Proteome of unstimulated human CD8+ T cells from peripheral blood (rows 1–437 of 2622)

CD8+ cytotoxic T cells were purified without labelling from the blood mononuclear cells of healthy adult donors by magnetic negative selection. They were lysed directly after isolation, without stimulation, and analysed by label-free shotgun proteomics.

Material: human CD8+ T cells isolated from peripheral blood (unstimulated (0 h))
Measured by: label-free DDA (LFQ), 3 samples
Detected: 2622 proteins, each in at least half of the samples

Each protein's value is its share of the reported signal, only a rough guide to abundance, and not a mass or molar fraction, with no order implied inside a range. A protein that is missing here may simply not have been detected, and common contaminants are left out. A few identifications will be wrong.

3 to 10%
ACTG1 (Actin, cytoplasmic 2)
H2AC14/H2AC12/H2AJ/… (Histone H2A type 1-J)
H4C1 (Histone H4)

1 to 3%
GAPDH (Glyceraldehyde-3-phosphate dehydrogenase)
H1-4 (Histone H1.4)
H2BC4/H2BC13/H2BC14/… (Histone H2B type 1-C/E/F/G/I)
LCP1 (Plastin-2)
MYH9 (Myosin-9)
PFN1 (Profilin-1)
TMSB4X (Thymosin beta-4)
VIM (Vimentin)

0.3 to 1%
AHNAK (Neuroblast differentiation-associated protein AHNAK)
ALDOA (Fructose-bisphosphate aldolase A)
ANXA1 (Annexin A1)
ANXA6 (Annexin A6)
ARHGDIB (Rho GDP-dissociation inhibitor 2)
ATP5F1A (ATP synthase F(1) complex subunit alpha, mitochondrial)
ATP5F1B (ATP synthase F(1) complex subunit beta, mitochondrial)
CALM3/CALM2/CALM1 (Calmodulin-3)
CAP1 (Adenylyl cyclase-associated protein 1)
CFL1 (Cofilin-1)
CORO1A (Coronin-1A)
CSE1L (Exportin-2)
EEF1A1/EEF1A1P5 (Elongation factor 1-alpha 1)
ENO1 (Alpha-enolase)
FKBP1A (Peptidyl-prolyl cis-trans isomerase FKBP1A)
FLNA (Filamin-A)
H1-2 (Histone H1.2)
H1-5 (Histone H1.5)
H2BC21/H2BC11 (Histone H2B type 2-E)
H3-3A/H3-4/H3C1/… (Histone H3.3)
HNRNPA2B1 (Heterogeneous nuclear ribonucleoproteins A2/B1)
HNRNPK (Heterogeneous nuclear ribonucleoprotein K)
HNRNPU (Heterogeneous nuclear ribonucleoprotein U)
HSP90AB1 (Heat shock protein HSP 90-beta)
HSPA8 (Heat shock cognate 71 kDa protein)
LDHB (L-lactate dehydrogenase B chain)
LMNB1 (Lamin-B1)
MSN (Moesin)
NCL (Nucleolin)
PGK1 (Phosphoglycerate kinase 1)
PKM (Pyruvate kinase PKM)
PPIA (Peptidyl-prolyl cis-trans isomerase A)
TLN1 (Talin-1)
TPI1 (Triosephosphate isomerase)
TUBA1B/TUBA8 (Tubulin alpha-1B chain)
TUBB4B (Tubulin beta-4B chain)
YWHAZ (14-3-3 protein zeta/delta)

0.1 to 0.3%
ACTN1 (Alpha-actinin-1)
ACTN4 (Alpha-actinin-4)
ACTR2 (Actin-related protein 2)
ACTR3 (Actin-related protein 3)
ANXA2/ANXA2P2 (Annexin A2)
ARPC2 (Actin-related protein 2/3 complex subunit 2)
ARPC4 (Actin-related protein 2/3 complex subunit 4)
ATXN10 (Ataxin-10)
CALR (Calreticulin)
CAPZA1 (F-actin-capping protein subunit alpha-1)
CCT2 (T-complex protein 1 subunit beta)
CLIC1 (Chloride intracellular channel protein 1)
CLTC (Clathrin heavy chain 1)
COTL1 (Coactosin-like protein)
DDX17 (Probable ATP-dependent RNA helicase DDX17)
DDX39B (Spliceosome RNA helicase DDX39B)
DHX9 (ATP-dependent RNA helicase A)
EEF2 (Elongation factor 2)
EIF4A1 (Eukaryotic initiation factor 4A-I)
ESYT1 (Extended synaptotagmin-1)
EZR (Ezrin)
GANAB (Neutral alpha-glucosidase AB)
GDI2 (Rab GDP dissociation inhibitor beta)
GPI (Glucose-6-phosphate isomerase)
GSTP1 (Glutathione S-transferase P)
H1-10 (Histone H1.10)
H1-3 (Histone H1.3)
H2AC6/H2AC25/H2AC4 (Histone H2A type 1-C)
H2AZ2/H2AZ1 (Histone H2A.V)
HCLS1 (Hematopoietic lineage cell-specific protein)
HIP1R (Huntingtin-interacting protein 1-related protein)
HMGB1 (High mobility group protein B1)
HMGB2 (High mobility group protein B2)
HNRNPA1/HNRNPA1L2 (Heterogeneous nuclear ribonucleoprotein A1)
HNRNPA3 (Heterogeneous nuclear ribonucleoprotein A3)
HNRNPC (Heterogeneous nuclear ribonucleoproteins C1/C2)
HNRNPD (Heterogeneous nuclear ribonucleoprotein D0)
HNRNPH1 (Heterogeneous nuclear ribonucleoprotein H)
HNRNPM (Heterogeneous nuclear ribonucleoprotein M)
HP1BP3 (Heterochromatin protein 1-binding protein 3)
HSP90AA1 (Heat shock protein HSP 90-alpha)
HSPA5 (Endoplasmic reticulum chaperone BiP)
HSPD1 (60 kDa heat shock protein, mitochondrial)
IL16 (Pro-interleukin-16)
IQGAP1 (Ras GTPase-activating-like protein IQGAP1)
LDHA (L-lactate dehydrogenase A chain)
LMNB2 (Lamin-B2)
LSP1 (Lymphocyte-specific protein 1)
MACROH2A1 (Core histone macro-H2A.1)
MDH1 (Malate dehydrogenase, cytoplasmic)
MDH2 (Malate dehydrogenase, mitochondrial)
MECP2 (Methyl-CpG-binding protein 2)
MYL12A/MYL12B/MYL9 (Myosin regulatory light chain 12A)
MYL6 (Myosin light polypeptide 6)
PARP1 (Poly [ADP-ribose] polymerase 1)
PDIA3 (Protein disulfide-isomerase A3)
PEBP1 (Phosphatidylethanolamine-binding protein 1)
PGAM1 (Phosphoglycerate mutase 1)
PLEC (Plectin)
PRDX1 (Peroxiredoxin-1)
PRDX6 (Peroxiredoxin-6)
PRKDC (DNA-dependent protein kinase catalytic subunit)
PSME1 (Proteasome activator complex subunit 1)
PTBP1 (Polypyrimidine tract-binding protein 1)
PTMA (Prothymosin alpha)
PTPRC (Receptor-type tyrosine-protein phosphatase C)
RAC2/RAC3 (Ras-related C3 botulinum toxin substrate 2)
RAN (GTP-binding nuclear protein Ran)
RPL3 (Large ribosomal subunit protein uL3)
RPL4 (Large ribosomal subunit protein uL4)
RPL6 (Large ribosomal subunit protein eL6)
RPLP0/RPLP0P6 (Large ribosomal subunit protein uL10)
RPLP2 (Large ribosomal subunit protein P2)
RPS3 (Small ribosomal subunit protein uS3)
RPS7 (Small ribosomal subunit protein eS7)
RPSA (Small ribosomal subunit protein uS2)
S100A4 (Protein S100-A4)
SAMHD1 (Deoxynucleoside triphosphate triphosphohydrolase SAMHD1)
SERPINB9 (Serpin B9)
SFPQ (Splicing factor, proline- and glutamine-rich)
SH3BGRL3 (SH3 domain-binding glutamic acid-rich-like protein 3)
SPTAN1 (Spectrin alpha chain, non-erythrocytic 1)
SPTBN1 (Spectrin beta chain, non-erythrocytic 1)
SUB1 (Activated RNA polymerase II transcriptional coactivator p15)
TAGLN2 (Transgelin-2)
TKT (Transketolase)
TMPO (Lamina-associated polypeptide 2, isoform alpha)
TMSB10 (Thymosin beta-10)
TPM3 (Tropomyosin alpha-3 chain)
TUBB (Tubulin beta chain)
UBA1 (Ubiquitin-like modifier-activating enzyme 1)
UBA52/RPS27A/UBB/… (Ubiquitin-ribosomal protein eL40 fusion protein)
UBE2N/UBE2NL (Ubiquitin-conjugating enzyme E2 N)
VCP (Transitional endoplasmic reticulum ATPase)
WDR1 (WD repeat-containing protein 1)
XRCC5 (X-ray repair cross-complementing protein 5)
XRCC6 (X-ray repair cross-complementing protein 6)
YWHAB (14-3-3 protein beta/alpha)

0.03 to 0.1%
ACAA2 (3-ketoacyl-CoA thiolase, mitochondrial)
ACO2 (Aconitate hydratase, mitochondrial)
ADH5 (Alcohol dehydrogenase class-3)
AK2 (Adenylate kinase 2, mitochondrial)
ALDH9A1 (4-trimethylaminobutyraldehyde dehydrogenase)
ALDOC (Fructose-bisphosphate aldolase C)
ALYREF (THO complex subunit 4)
ANXA11 (Annexin A11)
ANXA5 (Annexin A5)
APEX1 (DNA repair nuclease/redox regulator APEX1)
APRT (Adenine phosphoribosyltransferase)
ARF1/ARF3 (ADP-ribosylation factor 1)
ARHGAP45 (Rho GTPase-activating protein 45)
ARHGDIA (Rho GDP-dissociation inhibitor 1)
ARHGEF1 (Rho guanine nucleotide exchange factor 1)
ARL6IP5 (PRA1 family protein 3)
ARPC1B (Actin-related protein 2/3 complex subunit 1B)
ARPC3 (Actin-related protein 2/3 complex subunit 3)
ARPC5 (Actin-related protein 2/3 complex subunit 5)
ATIC (Bifunctional purine biosynthesis protein ATIC)
ATP5PD (ATP synthase peripheral stalk subunit d, mitochondrial)
ATP5PO (ATP synthase peripheral stalk subunit OSCP, mitochondrial)
AURKB (Aurora kinase B)
BANF1 (Barrier-to-autointegration factor)
BIN2 (Bridging integrator 2)
C1QBP (Complement component 1 Q subcomponent-binding protein, mitochondrial)
CAND1 (Cullin-associated NEDD8-dissociated protein 1)
CANX (Calnexin)
CAPN1 (Calpain-1 catalytic subunit)
CAPNS1 (Calpain small subunit 1)
CAPZB (F-actin-capping protein subunit beta)
CBX3 (Chromobox protein homolog 3)
CCAR2 (Cell cycle and apoptosis regulator protein 2)
CCT3 (T-complex protein 1 subunit gamma)
CCT4 (T-complex protein 1 subunit delta)
CCT5 (T-complex protein 1 subunit epsilon)
CCT6A (T-complex protein 1 subunit zeta)
CCT7 (T-complex protein 1 subunit eta)
CCT8 (T-complex protein 1 subunit theta)
CDC42 (Cell division control protein 42 homolog)
CDV3 (Protein CDV3 homolog)
CLC (Galectin-10)
CNDP2 (Cytosolic non-specific dipeptidase)
CNN2 (Calponin-2)
COPA (Coatomer subunit alpha)
COQ6 (Ubiquinone biosynthesis monooxygenase COQ6, mitochondrial)
CORO7 (Coronin-7)
COX4I1 (Cytochrome c oxidase subunit 4 isoform 1, mitochondrial)
COX5A (Cytochrome c oxidase subunit 5A, mitochondrial)
CS (Citrate synthase, mitochondrial)
CSK (Tyrosine-protein kinase CSK)
CSTB (Cystatin-B)
CTSG (Cathepsin G)
CYRIB (CYFIP-related Rac1 interactor B)
DARS1 (Aspartate--tRNA ligase, cytoplasmic)
DBI (Acyl-CoA-binding protein)
DDX1 (ATP-dependent RNA helicase DDX1)
DDX5 (Probable ATP-dependent RNA helicase DDX5)
DEFA3/DEFA1 (Neutrophil defensin 3)
DGKA (Diacylglycerol kinase alpha)
DHX15 (ATP-dependent RNA helicase DHX15)
DIAPH1 (Protein diaphanous homolog 1)
DYNC1H1 (Cytoplasmic dynein 1 heavy chain 1)
EEF1D (Elongation factor 1-delta)
EEF1G (Elongation factor 1-gamma)
EFHD2 (EF-hand domain-containing protein D2)
EFTUD2 (116 kDa U5 small nuclear ribonucleoprotein component)
EHD1 (EH domain-containing protein 1)
EIF3A (Eukaryotic translation initiation factor 3 subunit A)
EIF4A3 (Eukaryotic initiation factor 4A-III)
EIF5A/EIF5AL1 (Eukaryotic translation initiation factor 5A-1)
EPX (Eosinophil peroxidase)
ERH (Enhancer of rudimentary homolog)
ETFA (Electron transfer flavoprotein subunit alpha, mitochondrial)
EVL (Ena/VASP-like protein)
FBL (rRNA 2'-O-methyltransferase fibrillarin)
FERMT3 (Fermitin family homolog 3)
FMNL1 (Formin-like protein 1)
FN1 (Fibronectin)
FUBP1 (Far upstream element-binding protein 1)
FUS (RNA-binding protein FUS)
FYB1 (FYN-binding protein 1)
G6PD (Glucose-6-phosphate 1-dehydrogenase)
GIMAP1 (GTPase IMAP family member 1)
GIMAP4 (GTPase IMAP family member 4)
GLUD1/GLUD2 (Glutamate dehydrogenase 1, mitochondrial)
GMFG (Glia maturation factor gamma)
GNAI2 (Guanine nucleotide-binding protein G(i) subunit alpha-2)
GOT2 (Aspartate aminotransferase, mitochondrial)
GSR (Glutathione reductase, mitochondrial)
GSTK1 (Glutathione S-transferase kappa 1)
HADHA (Trifunctional enzyme subunit alpha, mitochondrial)
HADHB (Trifunctional enzyme subunit beta, mitochondrial)
HCFC1 (Host cell factor 1)
HDGF (Hepatoma-derived growth factor)
HK1 (Hexokinase-1)
HLA-A (HLA class I histocompatibility antigen, A alpha chain)
HLA-B (HLA class I histocompatibility antigen, B alpha chain)
HMGA1 (High mobility group protein HMG-I/HMG-Y)
HNRNPA0 (Heterogeneous nuclear ribonucleoprotein A0)
HNRNPF (Heterogeneous nuclear ribonucleoprotein F)
HNRNPH3 (Heterogeneous nuclear ribonucleoprotein H3)
HNRNPL (Heterogeneous nuclear ribonucleoprotein L)
HNRNPR (Heterogeneous nuclear ribonucleoprotein R)
HNRNPUL2 (Heterogeneous nuclear ribonucleoprotein U-like protein 2)
HSD17B10 (3-hydroxyacyl-CoA dehydrogenase type-2)
HSP90B1 (Endoplasmin)
HSPA1B/HSPA1A (Heat shock 70 kDa protein 1B)
HSPA4 (Heat shock 70 kDa protein 4)
HSPA9 (Stress-70 protein, mitochondrial)
HSPE1 (10 kDa heat shock protein, mitochondrial)
IDH2 (Isocitrate dehydrogenase [NADP], mitochondrial)
ILF2 (Interleukin enhancer-binding factor 2)
ILF3 (Interleukin enhancer-binding factor 3)
IMMT (MICOS complex subunit MIC60)
IQGAP2 (Ras GTPase-activating-like protein IQGAP2)
KCNAB2 (Voltage-gated potassium channel subunit beta-2)
KHDRBS1 (KH domain-containing, RNA-binding, signal transduction-associated protein 1)
KHSRP (Far upstream element-binding protein 2)
KPNB1 (Importin subunit beta-1)
LASP1 (LIM and SH3 domain protein 1)
LBR (Delta(14)-sterol reductase LBR)
LCK (Tyrosine-protein kinase Lck)
LMNA (Prelamin-A/C)
LTA4H (Leukotriene A-4 hydrolase)
MAPRE1 (Microtubule-associated protein RP/EB family member 1)
MATR3 (Matrin-3)
MIF (Macrophage migration inhibitory factor)
MPO (Myeloperoxidase)
MRTO4 (mRNA turnover protein 4 homolog)
MT-CO2 (Cytochrome c oxidase subunit 2)
MTHFD1 (C-1-tetrahydrofolate synthase, cytoplasmic)
MVP (Major vault protein)
MYO1G (Unconventional myosin-Ig)
NAP1L4 (Nucleosome assembly protein 1-like 4)
NHERF1 (Na(+)/H(+) exchange regulatory cofactor NHE-RF1)
NNT (NAD(P) transhydrogenase, mitochondrial)
NONO (Non-POU domain-containing octamer-binding protein)
NOP56 (Nucleolar protein 56)
NOP58 (Nucleolar protein 58)
NPM1 (Nucleophosmin)
NUMA1 (Nuclear mitotic apparatus protein 1)
OGDH (2-oxoglutarate dehydrogenase complex component E1)
P4HB (Protein disulfide-isomerase)
PA2G4 (Proliferation-associated protein 2G4)
PABPC1 (Polyadenylate-binding protein 1)
PARK7 (Parkinson disease protein 7)
PCBP1 (Poly(rC)-binding protein 1)
PDCD4 (Programmed cell death protein 4)
PDCD6IP (Programmed cell death 6-interacting protein)
PDIA4 (Protein disulfide-isomerase A4)
PDIA6 (Protein disulfide-isomerase A6)
PGD (6-phosphogluconate dehydrogenase, decarboxylating)
PGM2 (Phosphopentomutase)
PHB1 (Prohibitin 1)
PHB2 (Prohibitin-2)
PIP4K2A (Phosphatidylinositol 5-phosphate 4-kinase type-2 alpha)
PNP (Purine nucleoside phosphorylase)
PPIB (Peptidyl-prolyl cis-trans isomerase B)
PPP1CA (Serine/threonine-protein phosphatase PP1-alpha catalytic subunit)
PPP2R1A (Serine/threonine-protein phosphatase 2A 65 kDa regulatory subunit A alpha isoform)
PRDX2 (Peroxiredoxin-2)
PRDX5 (Peroxiredoxin-5, mitochondrial)
PRF1 (Perforin-1)
PRPF8 (Pre-mRNA-processing-splicing factor 8)
PSIP1 (PC4 and SFRS1-interacting protein)
PSMA1 (Proteasome subunit alpha type-1)
PSMA2 (Proteasome subunit alpha type-2)
PSMA5 (Proteasome subunit alpha type-5)
PSMA7 (Proteasome subunit alpha type-7)
PSME2 (Proteasome activator complex subunit 2)
PTPN6 (Tyrosine-protein phosphatase non-receptor type 6)
PYGB (Glycogen phosphorylase, brain form)
RAB11B/RAB11A (Ras-related protein Rab-11B)
RAB1B (Ras-related protein Rab-1B)
RAB7A (Ras-related protein Rab-7a)
RACK1 (Small ribosomal subunit protein RACK1)
RAP1B/RAP1BL (Ras-related protein Rap-1b)
RBBP4 (Histone-binding protein RBBP4)
RBMX (RNA-binding motif protein, X chromosome)
RNASE2 (Non-secretory ribonuclease)
RNF213 (E3 ubiquitin-protein ligase RNF213)
RPA1 (Replication protein A 70 kDa DNA-binding subunit)
RPL10A (Large ribosomal subunit protein uL1)
RPL11 (Large ribosomal subunit protein uL5)
RPL12 (Large ribosomal subunit protein uL11)
RPL13 (Large ribosomal subunit protein eL13)
RPL15 (Large ribosomal subunit protein eL15)
RPL17 (Large ribosomal subunit protein uL22)
RPL18 (Large ribosomal subunit protein eL18)
RPL21 (Large ribosomal subunit protein eL21)
RPL22 (Large ribosomal subunit protein eL22)
RPL23A (Large ribosomal subunit protein uL23)
RPL27 (Large ribosomal subunit protein eL27)
RPL29 (Large ribosomal subunit protein eL29)
RPL31 (Large ribosomal subunit protein eL31)
RPL5 (Large ribosomal subunit protein uL18)
RPL7 (Large ribosomal subunit protein uL30)
RPL7A (Large ribosomal subunit protein eL8)
RPL9 (Large ribosomal subunit protein uL6)
RPLP1 (Large ribosomal subunit protein P1)
RPN1 (Dolichyl-diphosphooligosaccharide--protein glycosyltransferase subunit 1)
RPN2 (Dolichyl-diphosphooligosaccharide--protein glycosyltransferase subunit 2)
RPRD1B (Regulation of nuclear pre-mRNA domain-containing protein 1B)
RPS10/RPS10P5 (Small ribosomal subunit protein eS10)
RPS12 (Small ribosomal subunit protein eS12)
RPS13 (Small ribosomal subunit protein uS15)
RPS14 (Small ribosomal subunit protein uS11)
RPS15A (Small ribosomal subunit protein uS8)
RPS16 (Small ribosomal subunit protein uS9)
RPS17 (Small ribosomal subunit protein eS17)
RPS18 (Small ribosomal subunit protein uS13)
RPS19 (Small ribosomal subunit protein eS19)
RPS2 (Small ribosomal subunit protein uS5)
RPS25 (Small ribosomal subunit protein eS25)
RPS3A (Small ribosomal subunit protein eS1)
RPS4X (Small ribosomal subunit protein eS4, X isoform)
RPS5 (Small ribosomal subunit protein uS7)
RPS6 (Small ribosomal subunit protein eS6)
RPS6KA3 (Ribosomal protein S6 kinase alpha-3)
RPS8 (Small ribosomal subunit protein eS8)
RPS9 (Small ribosomal subunit protein uS4)
RTCB (RNA-splicing ligase RtcB homolog)
RUVBL1 (RuvB-like 1)
S100A11 (Protein S100-A11)
S100A9 (Protein S100-A9)
SARS1 (Serine--tRNA ligase, cytoplasmic)
SDHA (Succinate dehydrogenase [ubiquinone] flavoprotein subunit, mitochondrial)
SEPTIN1 (Septin-1)
SEPTIN2 (Septin-2)
SEPTIN6 (Septin-6)
SEPTIN7 (Septin-7)
SEPTIN9 (Septin-9)
SERBP1 (SERPINE1 mRNA-binding protein 1)
SERPINB1 (Leukocyte elastase inhibitor)
SET (Protein SET)
SF3A1 (Splicing factor 3A subunit 1)
SF3B1 (Splicing factor 3B subunit 1)
SF3B2 (Splicing factor 3B subunit 2)
SF3B3 (Splicing factor 3B subunit 3)
SFXN1 (Sideroflexin-1)
SH3BGRL (Adapter SH3BGRL)
SH3BP1 (SH3 domain-binding protein 1)
SH3KBP1 (SH3 domain-containing kinase-binding protein 1)
SLC25A3 (Solute carrier family 25 member 3)
SLC25A6 (ADP/ATP translocase 3)
SMC1A (Structural maintenance of chromosomes protein 1A)
SND1 (Staphylococcal nuclease domain-containing protein 1)
SNRNP200 (U5 small nuclear ribonucleoprotein 200 kDa helicase)
SNRPD1 (Small nuclear ribonucleoprotein Sm D1)
SNRPD2 (Small nuclear ribonucleoprotein Sm D2)
SOD1 (Superoxide dismutase [Cu-Zn])
SOD2 (Superoxide dismutase [Mn], mitochondrial)
SQOR (Sulfide:quinone oxidoreductase, mitochondrial)
SRP14 (Signal recognition particle 14 kDa protein)
SRSF1 (Serine/arginine-rich splicing factor 1)
SRSF7 (Serine/arginine-rich splicing factor 7)
SSB (Lupus La protein)
SSBP1 (Single-stranded DNA-binding protein, mitochondrial)
STAM (Signal transducing adapter molecule 1)
STAT1 (Signal transducer and activator of transcription 1-alpha/beta)
STIP1 (Stress-induced-phosphoprotein 1)
STK4 (Serine/threonine-protein kinase 4)
SUMO2/SUMO4/SUMO3 (Small ubiquitin-related modifier 2)
SUN2 (SUN domain-containing protein 2)
SYNCRIP (Heterogeneous nuclear ribonucleoprotein Q)
TALDO1 (Transaldolase)
TCP1 (T-complex protein 1 subunit alpha)
TES (Testin)
THRAP3 (Thyroid hormone receptor-associated protein 3)
TPM4 (Tropomyosin alpha-4 chain)
TPP1 (Tripeptidyl-peptidase 1)
TPR (Nucleoprotein TPR)
TRIM28 (Transcription intermediary factor 1-beta)
TUBA4A (Tubulin alpha-4A chain)
TUFM (Elongation factor Tu, mitochondrial)
TWF2 (Twinfilin-2)
UBE2L3 (Ubiquitin-conjugating enzyme E2 L3)
UBE2V1 (Ubiquitin-conjugating enzyme E2 variant 1)
UGP2 (UTP--glucose-1-phosphate uridylyltransferase)
USP5 (Ubiquitin carboxyl-terminal hydrolase 5)
VCL (Vinculin)
VDAC1 (Non-selective voltage-gated ion channel VDAC1)
VDAC2 (Non-selective voltage-gated ion channel VDAC2)
VDAC3 (Non-selective voltage-gated ion channel VDAC3)
YBX1 (Y-box-binding protein 1)
YWHAE (14-3-3 protein epsilon)
YWHAQ (14-3-3 protein theta)
ZAP70 (Tyrosine-protein kinase ZAP-70)
ZYX (Zyxin)

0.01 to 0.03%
UQCRC2 (Cytochrome b-c1 complex subunit 2, mitochondrial)

Histones, actin, myosin-9, vimentin and the leukocyte actin-bundler plastin-2 dominate, as in other resting lymphocytes with little cytoplasm. Beta-2-microglobulin, the light chain of MHC class I, is also detected.